Host proteins co-purifying with the HA-tagged SARS-CoV-2 NSP3 macrodomain in human A549 lung cells

Human A549 lung adenocarcinoma cells were transduced with a lentivirus expressing the macrodomain of SARS-CoV-2 non-structural protein 3 fused to an HA tag. Host proteins bound to it were captured with anti-HA beads and compared with pull-downs of unrelated HA-tagged control proteins or from non-transduced cells. The macrodomain of NSP3 is an ADP-ribosylhydrolase that removes ADP-ribose marks, which host cells add in part as an antiviral response.

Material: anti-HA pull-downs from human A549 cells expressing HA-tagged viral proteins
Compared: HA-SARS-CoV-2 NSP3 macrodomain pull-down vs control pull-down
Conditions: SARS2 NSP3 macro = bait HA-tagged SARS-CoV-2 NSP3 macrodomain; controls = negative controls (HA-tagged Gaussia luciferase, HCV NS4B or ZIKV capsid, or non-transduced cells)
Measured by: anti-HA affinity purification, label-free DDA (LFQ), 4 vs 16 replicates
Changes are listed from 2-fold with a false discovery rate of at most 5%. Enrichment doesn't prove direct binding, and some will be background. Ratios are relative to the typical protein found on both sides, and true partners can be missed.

Of 1738 proteins compared, 10 were enriched.

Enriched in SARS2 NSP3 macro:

| gene | description | fold | consistent replicates | q |
| --- | --- | --- | --- | --- |
| ARPC4 | Actin-related protein 2/3 complex subunit 4 | 5.2x | 4/4 | 0.05 |
| ARPC5L | Actin-related protein 2/3 complex subunit 5-like protein | 4.8x | 4/4 | 0.05 |
| ARPC1A | Actin-related protein 2/3 complex subunit 1A | 4.4x | 4/4 | 0.05 |
| ARPC5 | Actin-related protein 2/3 complex subunit 5 | 4.2x | 4/4 | 0.05 |
| ACTR3 | Actin-related protein 3 | 3.5x | 4/4 | 0.05 |
| PFN1 | Profilin-1 | 3.3x | 4/4 | 0.05 |
| RAB10 | Ras-related protein Rab-10 | 3x | 4/4 | 0.05 |
| AKR1B10 | Aldo-keto reductase family 1 member B10 | 2.1x | 4/4 | 0.05 |

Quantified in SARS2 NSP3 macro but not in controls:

| symbol | description | replicates detected |
| --- | --- | --- |
| COQ6 | Ubiquinone biosynthesis monooxygenase COQ6, mitochondrial | 4/4 |
| CAP1 | Adenylyl cyclase-associated protein 1 | 4/4 |

The most strongly enriched proteins belong to the actin-nucleating Arp2/3 complex (ARPC1A, ARPC4, ARPC5, ARPC5L, ACTR3), together with the actin-monomer binders profilin-1 and CAP1. Recovering several subunits of one complex together argues for a genuine association with the complex rather than scattered background binding.